**Candida albicans POX1-3 (Acyl-coenzyme A oxidase) [Q5AJD9]**

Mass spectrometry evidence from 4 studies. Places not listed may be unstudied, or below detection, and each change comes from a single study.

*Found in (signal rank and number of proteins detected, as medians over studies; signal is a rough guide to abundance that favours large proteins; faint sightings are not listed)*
cultured cells	rank 740 of 3800 (2 studies, 460 to 1000)
bone marrow-derived macrophages (Mus musculus with Candida albicans)	rank 1400 of 9300 (1 study)

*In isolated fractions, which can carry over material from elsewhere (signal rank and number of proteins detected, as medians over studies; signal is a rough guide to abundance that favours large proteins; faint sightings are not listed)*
cultured cells, mitochondria	rank 22 of 2000 (1 study)